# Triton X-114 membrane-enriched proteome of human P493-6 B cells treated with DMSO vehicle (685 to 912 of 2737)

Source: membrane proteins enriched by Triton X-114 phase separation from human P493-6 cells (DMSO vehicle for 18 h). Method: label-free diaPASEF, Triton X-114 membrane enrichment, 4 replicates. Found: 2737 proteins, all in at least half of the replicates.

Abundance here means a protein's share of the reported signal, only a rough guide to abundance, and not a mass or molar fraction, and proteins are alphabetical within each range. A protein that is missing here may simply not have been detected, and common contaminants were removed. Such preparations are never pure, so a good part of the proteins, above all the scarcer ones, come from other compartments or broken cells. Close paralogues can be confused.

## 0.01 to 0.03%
AACS Acetoacetyl-CoA synthetase
ABCB7 Iron-sulfur clusters transporter ABCB7, mitochondrial
ABHD6 Monoacylglycerol lipase ABHD6
ABI1 Abl interactor 1
ACAA2 3-ketoacyl-CoA thiolase, mitochondrial
AFG3L2 Mitochondrial inner membrane m-AAA protease component AFG3L2
AGPAT3 1-acyl-sn-glycerol-3-phosphate acyltransferase gamma
AGPS Alkyldihydroxyacetonephosphate synthase, peroxisomal
AK6 Adenylate kinase isoenzyme 6
ALG14 UDP-N-acetylglucosamine transferase subunit ALG14
ANAPC7 Anaphase-promoting complex subunit 7
ANKRD13A Ankyrin repeat domain-containing protein 13A
ANXA2 Annexin A2
ANXA6 Annexin A6
APOE Apolipoprotein E
ARHGAP17 Rho GTPase-activating protein 17
ARL1 ADP-ribosylation factor-like protein 1
ASAH1 Acid ceramidase
ASMTL Probable bifunctional dTTP/UTP pyrophosphatase/methyltransferase protein
ATP11B Phospholipid-transporting ATPase IF
ATP13A1 Endoplasmic reticulum transmembrane helix translocase
ATP2B1 Plasma membrane calcium-transporting ATPase 1
ATP5F1C ATP synthase F(1) complex subunit gamma, mitochondrial
ATP6AP2 Renin receptor
ATP6V0A2 V-type proton ATPase 116 kDa subunit a 2
ATP6V1H V-type proton ATPase subunit H
ATXN10 Ataxin-10
B4GALT1 Beta-1,4-galactosyltransferase 1
BDH1 D-beta-hydroxybutyrate dehydrogenase, mitochondrial
BET1L BET1-like protein
BPNT2 Golgi-resident adenosine 3',5'-bisphosphate 3'-phosphatase
BRAT1 Integrator complex assembly factor BRAT1
BTG1 Protein BTG1
BTN3A2 Butyrophilin subfamily 3 member A2
BZW1 eIF5-mimic protein 2
BZW2 eIF5-mimic protein 1
CAMLG Guided entry of tail-anchored proteins factor CAMLG
CCDC134 Coiled-coil domain-containing protein 134
CCDC167 Coiled-coil domain-containing protein 167
CCT3 T-complex protein 1 subunit gamma
CCT6A T-complex protein 1 subunit zeta
CCT7 T-complex protein 1 subunit eta
CD1C T-cell surface glycoprotein CD1c
CD80 T-lymphocyte activation antigen CD80
CDK1 Cyclin-dependent kinase 1
CELF1 CUGBP Elav-like family member 1
CEMIP2 Cell surface hyaluronidase CEMIP2
CERS2 Ceramide synthase 2
CERS6 Ceramide synthase 6
CLDND1 Claudin domain-containing protein 1
CLTCL1/CLTC Clathrin heavy chain 2
CNP 2',3'-cyclic-nucleotide 3'-phosphodiesterase
COPA Coatomer subunit alpha
COPE Coatomer subunit epsilon
CTBP1 C-terminal-binding protein 1
CYB561 Transmembrane ascorbate-dependent reductase CYB561
CYC1 Cytochrome c1, heme protein, mitochondrial
CYSTM1 Cysteine-rich and transmembrane domain-containing protein 1
DAZAP1 DAZ-associated protein 1
DCTN2 Dynactin subunit 2
EDC4 Enhancer of mRNA-decapping protein 4
EHD1 EH domain-containing protein 1
EIF3L Eukaryotic translation initiation factor 3 subunit L
EIF3M Eukaryotic translation initiation factor 3 subunit M
EIF4A1 Eukaryotic initiation factor 4A-I
EIF4A3 Eukaryotic initiation factor 4A-III
EMD Emerin
EPHX1 Epoxide hydrolase 1
ETFB Electron transfer flavoprotein subunit beta
FANCI Fanconi anemia group I protein
FARSB Phenylalanine--tRNA ligase beta subunit
FEN1 Flap endonuclease 1
FLOT2 Flotillin-2
FMNL1 Formin-like protein 1
G6PD Glucose-6-phosphate 1-dehydrogenase
GALNT1 Polypeptide N-acetylgalactosaminyltransferase 1
GDE1 Glycerophosphodiester phosphodiesterase 1
GLIPR2 Golgi-associated plant pathogenesis-related protein 1
GLMN Glomulin
GLS Glutaminase kidney isoform, mitochondrial
GNA13 Guanine nucleotide-binding protein subunit alpha-13
GOLPH3L Golgi phosphoprotein 3-like
GPM6A Neuronal membrane glycoprotein M6-a
HCK Tyrosine-protein kinase HCK
HLA-DMA HLA class II histocompatibility antigen, DM alpha chain
HPCAL1 Hippocalcin-like protein 1
IFIT3 Interferon-induced protein with tetratricopeptide repeats 3
IL2RG Cytokine receptor common subunit gamma
IPO11 Importin-11
IPO7 Importin-7
IPO8 Importin-8
KDSR 3-ketodihydrosphingosine reductase
KGD4 Alpha-ketoglutarate dehydrogenase component 4
KTN1 Kinectin
KYAT3 Kynurenine--oxoglutarate transaminase 3
LAIR1 Leukocyte-associated immunoglobulin-like receptor 1
LILRB4 Leukocyte immunoglobulin-like receptor subfamily B member 4
LMBRD1 Lysosomal cobalamin transport escort protein LMBD1
LPCAT3 Lysophospholipid acyltransferase 5
LSR Lipolysis-stimulated lipoprotein receptor
LYN Tyrosine-protein kinase Lyn
MAGT1 Dolichyl-diphosphooligosaccharide--protein glycosyltransferase subunit MAGT1
MAN2A1 Alpha-mannosidase 2
MARCHF5 E3 ubiquitin-protein ligase MARCHF5
MAT2A S-adenosylmethionine synthase isoform type-2
MAU2 MAU2 chromatid cohesion factor homolog
MBLAC2 Acyl-coenzyme A thioesterase MBLAC2
MCL1 Induced myeloid leukemia cell differentiation protein Mcl-1
MCM7 DNA replication licensing factor MCM7
MMGT1 ER membrane protein complex subunit 5
MOB3A MOB kinase activator 3A
MOGS Mannosyl-oligosaccharide glucosidase
MPC2 Mitochondrial pyruvate carrier 2
MPST 3-mercaptopyruvate sulfurtransferase
MRPL12 Large ribosomal subunit protein bL12m
MT-CO1 Cytochrome c oxidase subunit 1
MT-ND2 NADH-ubiquinone oxidoreductase chain 2
MTFP1 Mitochondrial fission process protein 1
MYCBP c-Myc-binding protein
MYL6 Myosin light polypeptide 6
NAA20 N-alpha-acetyltransferase 20
NAMPT Nicotinamide phosphoribosyltransferase
NAP1L4 Nucleosome assembly protein 1-like 4
NCDN Neurochondrin
NCF2 Neutrophil cytosol factor 2
NDUFAB1 Acyl carrier protein, mitochondrial
NDUFAF4 NADH dehydrogenase [ubiquinone] 1 alpha subcomplex assembly factor 4
NDUFB11 NADH dehydrogenase [ubiquinone] 1 beta subcomplex subunit 11, mitochondrial
NFKB1 Nuclear factor NF-kappa-B p105 subunit
NME3 Nucleoside diphosphate kinase 3
NOMO1 BOS complex subunit NOMO1
NUP153 Nuclear pore complex protein Nup153
NUP155 Nuclear pore complex protein Nup155
ORMDL2 ORM1-like protein 2
P2RX7 P2X purinoceptor 7
PCNA Proliferating cell nuclear antigen
PDLIM1 PDZ and LIM domain protein 1
PFKL ATP-dependent 6-phosphofructokinase, liver type
PI4K2B Phosphatidylinositol 4-kinase type 2-beta
PITPNA Phosphatidylinositol transfer protein alpha isoform
POLE4 DNA polymerase epsilon subunit 4
PPA1 Inorganic pyrophosphatase
PPP3CA Protein phosphatase 3 catalytic subunit alpha
PRKACA/PRKACB cAMP-dependent protein kinase catalytic subunit alpha
PRKAR2B cAMP-dependent protein kinase type II-beta regulatory subunit
PRKCSH Glucosidase 2 subunit beta
PRMT1 Protein arginine N-methyltransferase 1
PSMC3 26S proteasome regulatory subunit 6A
PSME3 Proteasome activator complex subunit 3
PYCR1 Pyrroline-5-carboxylate reductase 1, mitochondrial
QARS1 Glutamine--tRNA ligase
QKI KH domain-containing RNA-binding protein QKI
RAB23 Ras-related protein Rab-23
RAB33B Ras-related protein Rab-33B
RAB3A Ras-related protein Rab-3A
RAB43 Ras-related protein Rab-43
RARS1 Arginine--tRNA ligase, cytoplasmic
RNF213 E3 ubiquitin-protein ligase RNF213
RPL11 Large ribosomal subunit protein uL5
RPL13A/RPL13AP3 Large ribosomal subunit protein uL13
RPL14 Large ribosomal subunit protein eL14
RPL24 Large ribosomal subunit protein eL24
RPL26 Large ribosomal subunit protein uL24
RPL4 Large ribosomal subunit protein uL4
RPL7 Large ribosomal subunit protein uL30
RPLP0 Large ribosomal subunit protein uL10
RPS19 Small ribosomal subunit protein eS19
RPS2 Small ribosomal subunit protein uS5
RRBP1 Ribosome-binding protein 1
RTN4IP1 NAD(P)H oxidoreductase RTN4IP1, mitochondrial
SCFD1 Sec1 family domain-containing protein 1
SCIMP SLP adapter and CSK-interacting membrane protein
SCYL2 SCY1-like protein 2
SDHA Succinate dehydrogenase [ubiquinone] flavoprotein subunit, mitochondrial
SEC31A Protein transport protein Sec31A
SERPINB9 Serpin B9
SFT2D2 Vesicle transport protein SFT2B
SIRPG Signal-regulatory protein gamma
SLC25A6 ADP/ATP translocase 3
SLC35B2 Adenosine 3'-phospho 5'-phosphosulfate transporter 1
SNAP29 Synaptosomal-associated protein 29
SNAPIN SNARE-associated protein Snapin
SNX1 Sorting nexin-1
SOAT1 Sterol O-acyltransferase 1
SQLE Squalene monooxygenase
SRPRA Signal recognition particle receptor subunit alpha
SSR1 Translocon-associated protein subunit alpha
STAT3 Signal transducer and activator of transcription 3
STAT6 Signal transducer and activator of transcription 6
STK26 Serine/threonine-protein kinase 26
STT3B Dolichyl-diphosphooligosaccharide--protein glycosyltransferase subunit STT3B
STX8 Syntaxin-8
SYNJ2BP Synaptojanin-2-binding protein
SYVN1 E3 ubiquitin-protein ligase synoviolin
TESC Calcineurin B homologous protein 3
THOC6 THO complex subunit 6
TIA1 Cytotoxic granule associated RNA binding protein TIA1
TMEM126A Transmembrane protein 126A
TMEM184C Transmembrane protein 184C
TMEM214 Transmembrane protein 214
TMEM222 Transmembrane protein 222
TMEM30A Cell cycle control protein 50A
TMEM63A Mechanosensitive cation channel TMEM63A
TMPO Lamina-associated polypeptide 2, isoform alpha
TMX3 Protein disulfide-isomerase TMX3
TOMM34 Mitochondrial import receptor subunit TOM34
TOMM5 Mitochondrial import receptor subunit TOM5 homolog
TOMM70 Mitochondrial import receptor subunit TOM70
TREX1 Three-prime repair exonuclease 1
TSPAN15 Tetraspanin-15
TUBB3 Tubulin beta-3 chain
TUBB6 Tubulin beta-6 chain
TXN Thioredoxin
UBA1 Ubiquitin-like modifier-activating enzyme 1
UBE2C Ubiquitin-conjugating enzyme E2 C
UBE2J1 Ubiquitin-conjugating enzyme E2 J1
UBE2L6 Ubiquitin/ISG15-conjugating enzyme E2 L6
UBE4A Ubiquitin conjugation factor E4 A
UCHL5 Ubiquitin carboxyl-terminal hydrolase isozyme L5
UNC93B1 Protein unc-93 homolog B1
USP10 Ubiquitin carboxyl-terminal hydrolase 10
USP9X Ubiquitin carboxyl-terminal hydrolase 9X
VAMP3 Vesicle-associated membrane protein 3
VKORC1L1 Vitamin K epoxide reductase complex subunit 1-like protein 1
WASHC3 WASH complex subunit 3
YARS2 Tyrosine--tRNA ligase, mitochondrial
YWHAQ 14-3-3 protein theta
YWHAZ 14-3-3 protein zeta/delta